## CXADR Coxsackievirus and adenovirus receptor, Homo sapiens (entries 1 to 300 of 600)

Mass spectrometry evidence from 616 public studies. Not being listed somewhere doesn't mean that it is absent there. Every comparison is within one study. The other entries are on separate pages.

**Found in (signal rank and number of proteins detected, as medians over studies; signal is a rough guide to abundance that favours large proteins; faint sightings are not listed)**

- iPSC-derived dopaminergic neurons [rank 390 of 8800 (1 study)]
- iPSC-derived midbrain dopaminergic neurons [rank 350 of 6800 (2 studies, 230 to 460)]
- iPSC-derived neural cells [rank 450 of 8300 (1 study)]
- hippocampal graft (Homo sapiens with Mus musculus) [rank 450 of 7600 (1 study)]
- iPSC-derived cortical neurons [rank 460 of 5500 (2 studies, 170 to 760)]
- iPSC-derived neuronal cells [rank 590 of 7600 (1 study)]
- iPSC-derived retinal pigment epithelium [rank 590 of 7600 (1 study)]
- induced neurons [rank 590 of 6400 (5 studies, 180 to 1400)]
- pluripotent stem cell-derived neurons [rank 480 of 4100 (1 study)]
- iPSC-derived neurons [rank 660 of 6800 (6 studies, 310 to 2400)]
- cerebral organoids [rank 740 of 5700 (8 studies, middle half 410 to 890)]
- cortical organoids [rank 720 of 4900 (4 studies, 250 to 960)]
- neural stem cells [rank 970 of 8400 (2 studies, 920 to 1000)]
- retinal pigment epithelium [rank 890 of 7100 (1 study)]
- intrahepatic cholangiocarcinoma cell lines [rank 550 of 2700 (1 study)]
- cortical neurons [rank 500 of 2200 (1 study)]
- iPSC-derived astrocytes [rank 920 of 6900 (3 studies, 630 to 1800)]
- feces [rank 280 of 610 (1 study)]
- brain organoids (Homo sapiens with Oropouche virus) [rank 810 of 5200 (1 study)]
- hair shaft [rank 240 of 440 (2 studies, 220 to 260)]
- colon goblet cells [rank 1000 of 6800 (1 study)]
- Hep3B2.1-7 cells [rank 1000 of 6600 (1 study)]
- iPSC-derived cardiomyocyte differentiation culture [rank 850 of 4400 (1 study)]
- NT2 cells [rank 1000 of 6100 (2 studies, 370 to 1600)]
- medulloblastoma tumor [rank 1200 of 8300 (1 study)]
- NT2-D1 cells [rank 950 of 4800 (1 study)]
- ovarian clear cell carcinoma cells [rank 1100 of 6100 (1 study)]
- BT12 cells [rank 680 of 2400 (1 study)]
- colon organoids [rank 1200 of 7500 (1 study)]
- NCI-H23 cells [rank 1100 of 5400 (2 studies)]
- Huh7 cells [rank 1200 of 7200 (11 studies, middle half 1100 to 2100)]
- intestinal organoid monolayers (Homo sapiens with microbial community) [rank 1200 of 6300 (1 study)]
- red blood cells [rank 340 of 550 (1 study)]
- VL-17A cells [rank 1200 of 6100 (1 study)]
- embryoid bodies [rank 1300 of 7200 (1 study)]
- Flp-In T-REx 293 cells [rank 1400 of 8300 (1 study)]
- iPS cells [rank 940 of 3800 (4 studies, 900 to 3100)]
- induced pluripotent stem cells [rank 1300 of 7200 (19 studies, middle half 1100 to 1600)]
- telencephalic organoids [rank 1200 of 5900 (1 study)]
- anterior lens capsule [rank 1200 of 5500 (1 study)]
- iPSC-derived midbrain progenitor cells [rank 1300 of 6700 (1 study)]
- medulloblastoma [rank 1400 of 7700 (2 studies, 1200 to 1600)]
- neurons [rank 1200 of 5800 (1 study)]
- transplanted colon organoids [rank 1100 of 4700 (1 study)]
- frontal lobe [rank 900 of 3000 (1 study)]
- HCT-15 cells [rank 1300 of 5900 (2 studies, 940 to 1600)]
- RT-112 cells [rank 860 of 2600 (1 study)]
- COR-L24 cells [rank 1600 of 8500 (1 study)]
- hESC-derived organoids [rank 1500 of 7200 (1 study)]
- ARPE-19 cells [rank 1400 of 6600 (2 studies, 790 to 2100)]
- differentiated neural progenitor cells [rank 1400 of 5900 (1 study)]
- GP2d cells [rank 1400 of 6200 (1 study)]
- embryonic stem cells [rank 1500 of 7100 (6 studies, 850 to 1700)]
- iPSC-derived cardiomyocytes [rank 1400 of 6000 (7 studies, 630 to 3200)]
- iPSC-derived cardiac cells [rank 1500 of 6800 (1 study)]
- neural progenitor cells [rank 1500 of 6500 (4 studies, 1200 to 2000)]
- HepG2 cells [rank 1500 of 6200 (19 studies, middle half 1100 to 2100)]
- cerebrospinal fluid [rank 580 of 970 (2 studies, 530 to 640)]
- cervical squamous cell carcinoma cells [rank 1500 of 6300 (1 study)]
- DU145 cells [rank 1500 of 6200 (2 studies, 1400 to 1600)]
- skeletal muscle organoids [rank 580 of 920 (1 study)]
- trophectoderm-like cells [rank 1800 of 8600 (1 study)]
- intestinal epithelial cell monolayers [rank 1500 of 5500 (1 study)]
- double-positive cells [rank 1500 of 5800 (1 study)]
- lens [rank 620 of 980 (1 study)]
- Huh7 cells (Homo sapiens with Severe acute respiratory syndrome coronavirus 2) [rank 1700 of 7600 (1 study)]
- epidermal keratinocytes [rank 1200 of 3400 (2 studies, 1100 to 1200)]
- cortical plate [rank 1000 of 2600 (1 study)]
- midbrain organoids [rank 1400 of 4400 (2 studies, 250 to 2500)]
- D283 Med cells [rank 2000 of 9600 (1 study)]
- granulosa cells [rank 1600 of 5700 (1 study)]
- pancreatic islets [rank 1400 of 4700 (1 study)]
- A673 cells [rank 1700 of 6300 (1 study)]
- NCI-H2030 cells [rank 1600 of 5600 (2 studies, 1100 to 2100)]
- stem cell-derived cerebral organoids [rank 1600 of 5600 (1 study)]
- pluripotent stem cells [rank 1700 of 5600 (1 study)]
- Caco-2 cells [rank 1700 of 6000 (4 studies, 160 to 2300)]
- prostate cancer organoids [rank 1900 of 7100 (1 study)]
- cerebral cortex [rank 1700 of 5500 (4 studies, 1100 to 3600)]
- SNU-423 cells [rank 1800 of 6600 (1 study)]
- Huh7 cells (Homo sapiens with Dengue virus) [rank 960 of 1800 (1 study)]
- neural stem cell spheroids [rank 1200 of 2600 (1 study)]
- Calu-3 cells [rank 2000 of 7400 (2 studies, 1800 to 2200)]
- bile duct [rank 1600 of 4600 (1 study)]
- SW1463 cells [rank 2100 of 8600 (1 study)]
- epidermis [rank 1200 of 2400 (2 studies, 1100 to 1200)]
- BeWo b30 cells [rank 1500 of 4000 (1 study)]
- perirhinal cortex [rank 1700 of 4900 (1 study)]
- prefrontal cortex [rank 2200 of 8500 (1 study)]
- 293T cells (Homo sapiens with Severe acute respiratory syndrome coronavirus 2) [rank 2100 of 7600 (1 study)]
- naive pluripotent stem cells [rank 1600 of 4300 (1 study)]
- U251 cells [rank 2100 of 6600 (2 studies, 1300 to 2800)]
- HAP1 cells [rank 2200 of 7100 (10 studies, middle half 1700 to 2400)]
- skin organoid epidermis [rank 2200 of 7100 (1 study)]
- HepAD38 cells [rank 1700 of 4400 (1 study)]
- T-REx-293 cells [rank 2200 of 7100 (2 studies, 1400 to 3000)]
- urine [rank 1100 of 1700 (2 studies, 700 to 1400)]
- pancreatic cancer cell lines [rank 1600 of 3500 (1 study)]
- OVCAR-3 cells [rank 2500 of 8700 (2 studies, 2100 to 2800)]
- H9 embryonic stem cells [rank 1800 of 4600 (1 study)]
- prostate tumor orthograft (Homo sapiens with Mus musculus) [rank 1400 of 3000 (1 study)]
- white matter [rank 2200 of 6900 (1 study)]
- blood [rank 1600 of 3400 (1 study)]
- urothelial tumor cells [rank 1600 of 3700 (1 study)]
- Mast97 cells [rank 2500 of 8700 (1 study)]
- Huh7 cells (Homo sapiens with Zika virus) [rank 1100 of 1800 (1 study)]
- A549-hACE2 cells [rank 2200 of 6700 (1 study)]
- cholangiocytes [rank 2400 of 7500 (1 study)]
- Huh7 cells (Homo sapiens with Poliovirus) [rank 1200 of 1800 (1 study)]
- Ewing sarcoma cells [rank 2300 of 7300 (1 study)]
- 1411H cells [rank 1200 of 2100 (1 study)]
- HEK293 cells [rank 2300 of 7100 (32 studies, middle half 1600 to 3200)]
- 293T cells [rank 2000 of 5400 (2 studies)]
- induced hepatocytes [rank 2100 of 5900 (1 study)]
- liver spheroids [rank 2200 of 5900 (1 study)]
- TT cells [rank 2500 of 8100 (1 study)]
- HEK293T cells [rank 2300 of 6400 (25 studies, middle half 2100 to 3200)]
- A549-hACE2 cells (Homo sapiens with Severe acute respiratory syndrome coronavirus 2) [rank 2300 of 6700 (1 study)]
- brain [rank 1900 of 4300 (4 studies, 860 to 3100)]
- MDA-MB-468 cells [rank 2200 of 6200 (4 studies, 1800 to 3900)]
- brainstem organoids [rank 1600 of 3000 (1 study)]
- pancreas [rank 2300 of 6300 (2 studies, 1600 to 2900)]
- MEL202 R625G-DEG cells [rank 2600 of 7900 (1 study)]
- left ventricle [rank 2300 of 6200 (3 studies, 2000 to 3400)]
- JHOC-5 cells [rank 2400 of 6900 (2 studies, 1800 to 3000)]
- Caco-2 cells (Homo sapiens with Severe acute respiratory syndrome coronavirus 2) [rank 2100 of 5200 (3 studies, 1600 to 2300)]
- SW1710 cells [rank 1500 of 2500 (1 study)]
- premotor cortex [rank 1800 of 3700 (1 study)]
- primary hepatocytes [rank 2100 of 4900 (3 studies, 690 to 3200)]
- skin [rank 2200 of 5200 (3 studies, 530 to 3300)]
- colorectal tumor [rank 2300 of 6100 (3 studies, 1500 to 2600)]
- liver endothelial cells [rank 2700 of 8400 (1 study)]
- Calu-3 cells (Homo sapiens with Severe acute respiratory syndrome coronavirus 2) [rank 2600 of 7400 (3 studies, 1700 to 3900)]
- U2OS cells [rank 2400 of 6500 (14 studies, middle half 1900 to 3300)]
- iPSC-derived cardioids [rank 2000 of 4600 (1 study)]
- temporal cortex [rank 2100 of 4800 (2 studies, 1700 to 2500)]
- VCaP cells [rank 2400 of 6300 (2 studies, 2100 to 2700)]
- SW480 cells [rank 2500 of 6700 (8 studies, middle half 2000 to 3600)]
- NB1 cells [rank 2800 of 8300 (2 studies, 2400 to 3200)]
- H460 cells [rank 1700 of 3000 (1 study)]
- EGI-1 cells [rank 2300 of 5800 (1 study)]
- A549 cells (Homo sapiens with Simian adenovirus Y25 with Severe acute respiratory syndrome coronavirus 2) [rank 2500 of 6400 (1 study)]
- KM12 cells [rank 2500 of 6700 (1 study)]
- urinary bladder [rank 2100 of 4600 (1 study)]
- HT-29 cells [rank 2700 of 7500 (5 studies, 2300 to 3000)]
- craniopharyngioma [rank 1900 of 3600 (1 study)]
- H226 cells [rank 1800 of 3100 (1 study)]
- iris [rank 1700 of 2800 (1 study)]
- C3A cells [rank 1900 of 3400 (1 study)]
- liver metastasis [rank 2700 of 7000 (1 study)]
- cardiac endothelial cells [rank 2900 of 8400 (1 study)]
- enteroids [rank 2500 of 6300 (1 study)]
- diffuse intrinsic pontine glioma cells [rank 2000 of 4100 (1 study)]
- SW48 cells [rank 1900 of 3400 (1 study)]
- exocrine pancreas [rank 2500 of 5800 (2 studies, 1100 to 3800)]
- patient-derived glioblastoma cells [rank 2100 of 4100 (1 study)]
- intestine [rank 1500 of 2200 (1 study)]
- GSC456 glioblastoma stem cells [rank 2700 of 7000 (1 study)]
- organotypic epidermis [rank 2700 of 6700 (1 study)]
- DLD-1 cells [rank 2400 of 5200 (6 studies, 1500 to 4400)]
- blood outgrowth endothelial cells [rank 3000 of 8300 (1 study)]
- urothelial tumoroids [rank 2000 of 3800 (1 study)]
- LS1034 cells [rank 2900 of 7900 (1 study)]
- jejunal enterocytes [rank 2600 of 6200 (1 study)]
- HCT116 cells [rank 2700 of 6500 (20 studies, middle half 2100 to 3200)]
- IMR-32 cells [rank 1900 of 3200 (1 study)]
- cardiac microtissue [rank 1900 of 3300 (1 study)]
- LPS141 cells [rank 2700 of 6600 (1 study)]
- HSC-6 cells [rank 1900 of 3200 (1 study)]
- Huh7 cells (Homo sapiens with SARS coronavirus) [rank 2700 of 6500 (1 study)]
- stem cell-derived islets [rank 2300 of 4700 (1 study)]
- CHLA-266 cells [rank 1800 of 2700 (1 study)]
- hippocampus [rank 2200 of 4200 (3 studies, 1800 to 2700)]
- differentiated neurons [rank 1900 of 3200 (1 study)]
- hepatocytes [rank 2300 of 4500 (5 studies, 1700 to 2400)]
- A549-ACE2 cells [rank 2600 of 5700 (2 studies, 1900 to 3300)]
- cancer cell lines [rank 2800 of 6600 (1 study)]
- Huh7 cells (Homo sapiens with MERS coronavirus) [rank 2900 of 6900 (1 study)]
- LS180 cells [rank 3600 of 11000 (1 study)]
- head and neck squamous cell carcinoma tumor [rank 3400 of 9200 (1 study)]
- MKL-1 cells (Homo sapiens with Merkel cell polyomavirus) [rank 2200 of 3900 (1 study)]
- A549-ACE2 cells (Homo sapiens with Severe acute respiratory syndrome coronavirus 2) [rank 2700 of 5700 (2 studies, 1900 to 3400)]
- heart [rank 2100 of 3500 (2 studies, 1400 to 2800)]
- LS174T cells [rank 2700 of 6000 (1 study)]
- urothelial cells [rank 3100 of 7500 (1 study)]
- Huh-7 Lunet cells [rank 1800 of 2700 (1 study)]
- pancreatic duct-like organoids [rank 2600 of 5200 (2 studies, 1600 to 3500)]
- myocardium [rank 2800 of 6000 (1 study)]
- CA1 region of hippocampus [rank 2600 of 5300 (1 study)]
- Merkel cell carcinoma xenograft tumor (Homo sapiens with Mus musculus) [rank 3700 of 11000 (1 study)]
- WaGa cells (Homo sapiens with Merkel cell polyomavirus) [rank 2300 of 4000 (1 study)]
- hepatocyte spheroids [rank 2000 of 3200 (3 studies, 2000 to 2100)]
- ERα-CALUX cells [rank 2500 of 4700 (1 study)]
- N/TERT-1 keratinocytes [rank 3000 of 6900 (1 study)]
- colon [rank 2400 of 4400 (3 studies, 1600 to 3800)]
- gastric cancer cell lines [rank 3200 of 7500 (1 study)]
- Ishikawa cells [rank 2700 of 5400 (2 studies, 2200 to 3100)]
- honeycomb cyst airway [rank 2200 of 3500 (1 study)]
- MCF10A cells [rank 3300 of 8300 (2 studies, 3100 to 3600)]
- HaCaT cells [rank 3100 of 7100 (4 studies, 2400 to 3800)]
- cardiac organoids [rank 2700 of 5200 (2 studies, 1900 to 3400)]
- liver [rank 2600 of 5000 (12 studies, middle half 2100 to 3000)]
- stem cell-derived cardiomyocyte aggregates [rank 2300 of 4000 (1 study)]
- low-grade serous ovarian carcinoma cell lines [rank 2700 of 5500 (1 study)]
- tumor [rank 2900 of 6200 (1 study)]
- bladder cancer cell lines [rank 2600 of 4900 (1 study)]
- placenta barrier model [rank 3200 of 7200 (1 study)]
- urothelial cells (Homo sapiens with BK polyomavirus) [rank 3200 of 7500 (1 study)]
- colorectal adenoma [rank 2700 of 5200 (2 studies, 2400 to 3000)]
- jejunal enteroids [rank 3100 of 6700 (1 study)]
- NIH:OVCAR-3 cells [rank 2600 of 4900 (1 study)]
- HaCaT cells (Homo sapiens with Human alphaherpesvirus 1) [rank 2900 of 5800 (1 study)]
- HEK293A cells [rank 2500 of 4400 (1 study)]
- A1847 cells [rank 2500 of 4400 (1 study)]
- OVCAR-8 cells [rank 3100 of 6600 (1 study)]
- NCI-H660 cells [rank 3700 of 9500 (1 study)]
- olfactory mucosa [rank 2200 of 3300 (1 study)]
- ovarian tumor [rank 3300 of 7300 (3 studies, 2500 to 4500)]
- dermal microvascular endothelial cells [rank 3200 of 6700 (2 studies, 2100 to 4200)]
- foreskin fibroblasts [rank 3700 of 9000 (1 study)]
- keratinocytes [rank 2600 of 4400 (2 studies, 2400 to 2700)]
- LUHMES cells [rank 2700 of 4700 (2 studies, 2000 to 3400)]
- HEK293 Flp-In cells [rank 3600 of 8400 (1 study)]
- MAST109 cells [rank 3700 of 8700 (1 study)]
- frontal cortex [rank 2600 of 4100 (3 studies, 1500 to 3800)]
- esophagus [rank 3000 of 5800 (3 studies, 2000 to 4000)]
- SU.86.86 cells [rank 3500 of 7900 (1 study)]
- hepatocyte-like cells [rank 2300 of 3300 (1 study)]
- kidney organoids [rank 2600 of 4200 (1 study)]
- colon cancer cells [rank 3100 of 6100 (1 study)]
- BT-549 cells [rank 3500 of 7500 (1 study)]
- glioma stem cells [rank 3700 of 8500 (2 studies, 3500 to 3900)]
- skin tumor [rank 3200 of 6500 (1 study)]
- SK-MEL-2 cells [rank 3200 of 6600 (1 study)]
- A549 cells (Homo sapiens with Influenza A virus) [rank 3800 of 8800 (2 studies, 2900 to 4600)]
- OV231 cells [rank 3400 of 7200 (1 study)]
- SK-MEL-28 cells [rank 4300 of 11000 (1 study)]
- KCNR cells [rank 3800 of 8700 (1 study)]
- patient-derived tumoroids [rank 3400 of 6600 (1 study)]
- PC-3 cells [rank 3800 of 8300 (2 studies, 3300 to 4200)]
- Huh7 xenograft tumor (Homo sapiens with Mus musculus) [rank 2800 of 4400 (1 study)]
- bronchial epithelial cells (Homo sapiens with Severe acute respiratory syndrome-related coronavirus) [rank 3100 of 5400 (1 study)]
- brainstem [rank 2600 of 4000 (1 study)]
- metastatic pancreatic ductal adenocarcinoma tumor [rank 3500 of 7000 (1 study)]
- A549 cells [rank 3600 of 7300 (15 studies, middle half 3000 to 4200)]
- interventricular septum [rank 3100 of 5400 (1 study)]
- pancreatic tumor [rank 3800 of 8200 (2 studies, 2600 to 5000)]
- ChiPS4 cells [rank 2600 of 3900 (1 study)]
- bronchial epithelial cells [rank 2900 of 4600 (2 studies, 2200 to 3600)]
- testis [rank 2600 of 3900 (2 studies, 1400 to 3900)]
- Ramos cells [rank 3500 of 6800 (1 study)]
- KURAMOCHI cells [rank 3100 of 5100 (1 study)]
- iPSC-derived astrocytes (Homo sapiens with JC polyomavirus) [rank 3800 of 7600 (1 study)]
- 22Rv1 cells [rank 3400 of 6300 (4 studies, 800 to 5000)]
- high-grade glioma [rank 2900 of 4600 (1 study)]
- H1299 cells [rank 3800 of 7500 (2 studies, 2600 to 5000)]
- HLE-B3 cells [rank 3000 of 4600 (1 study)]
- MFM223 and MDA-MB-231 cells [rank 3700 of 6900 (1 study)]
- lung [rank 3800 of 7300 (4 studies, 3000 to 5900)]
- LGG275 astrocytoma cells [rank 3300 of 5300 (1 study)]
- SH-SY5Y cells [rank 3900 of 7500 (10 studies, middle half 2900 to 4300)]
- SNU-C5 cells (Homo sapiens with Escherichia coli) [rank 4300 of 9100 (1 study)]
- SNU-C5 cells [rank 4000 of 8000 (1 study)]
- NCI-H1975 cells [rank 4000 of 7900 (1 study)]
- endothelial colony forming cells [rank 4100 of 8300 (1 study)]
- exocrine pancreas parenchyma [rank 3500 of 5900 (1 study)]
- bronchial epithelial cells (Homo sapiens with Severe acute respiratory syndrome coronavirus 2) [rank 3400 of 5400 (1 study)]
- Panc-1 cells [rank 3700 of 6600 (5 studies, 2900 to 5300)]
- right atrium [rank 3300 of 5200 (2 studies, 3200 to 3500)]
- entorhinal cortex [rank 3200 of 4800 (1 study)]
- AsPC-1 cells [rank 3800 of 6700 (1 study)]
- QBI-293 cells [rank 3900 of 7000 (1 study)]
- UM-UC-3 cells [rank 3400 of 5200 (1 study)]
- aortic endothelial cells [rank 4400 of 8600 (1 study)]
- IGROV1 cells [rank 3500 of 5200 (1 study)]
- jejunal mucosa [rank 3900 of 6400 (1 study)]
- prostate cancer cells [rank 4800 of 9600 (1 study)]
- H441 cells [rank 4300 of 7700 (2 studies, 4000 to 4500)]
- renal proximal tubular epithelial cells (Homo sapiens with BK polyomavirus) [rank 4200 of 7500 (1 study)]
- renal proximal tubular epithelial cells [rank 4200 of 7500 (1 study)]
- LM3 cells [rank 3600 of 5300 (1 study)]
- PEO1 cells [rank 3900 of 6300 (1 study)]
- glioblastoma cells [rank 4200 of 7200 (3 studies, 3200 to 6300)]
- NCI-H1568 cells [rank 4200 of 7200 (1 study)]
- BE(2)-C cells [rank 4300 of 7400 (1 study)]
- A549 cells (Homo sapiens with Human adenovirus C serotype 5) [rank 3700 of 5600 (1 study)]
- Flp-In 293 cells [rank 4400 of 7700 (1 study)]
- Panc 10.05 cells [rank 3700 of 5500 (1 study)]
- DAOY cells [rank 4200 of 7000 (1 study)]
- KYSE-270 cells [rank 4600 of 8300 (1 study)]
- lung endothelial cells [rank 4700 of 8500 (1 study)]
- brain endothelial cells [rank 4700 of 8500 (1 study)]
- cultured cancer cells [rank 4700 of 8300 (1 study)]
- JJN-3 cells [rank 4800 of 8400 (1 study)]
- EBC-1 cells [rank 4400 of 7100 (1 study)]
- SW620 cells [rank 4700 of 7900 (1 study)]
- MDA-MB-231 cells [rank 4800 of 8000 (4 studies, 1700 to 5400)]
- 1321N1 cells [rank 5600 of 11000 (1 study)]
- MIA PaCa-2 cells [rank 4700 of 7700 (2 studies, 4600 to 4900)]
- LNCaP cells [rank 4400 of 6700 (3 studies, 4100 to 4600)]